Toxoplasma gondii TGGT1_209090 proteasome maturation factor ump1 protein

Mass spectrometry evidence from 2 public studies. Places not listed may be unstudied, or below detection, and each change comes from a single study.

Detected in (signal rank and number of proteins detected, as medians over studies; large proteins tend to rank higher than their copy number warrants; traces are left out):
tachyzoites; rank 3500 of 5300 (1 study)

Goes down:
iron depletion (deferoxamine) vs control — Toxoplasma gondii GT1 tachyzoites purified from infected human foreskin fibroblast cultures — 3× (n=3)
1% oxygen vs 21% oxygen, in parasites with wild-type TgPRO — Toxoplasma gondii tachyzoites (RH dKU80 background) complemented with TgPRO, grown in human fibroblasts and isolated — 1.9× (n=3)
1% oxygen vs 21% oxygen, in parasites with RNA-binding-deficient TgPRO mutant — Toxoplasma gondii tachyzoites (RH dKU80 background) complemented with TgPRO, grown in human fibroblasts and isolated — 1.7× (n=3)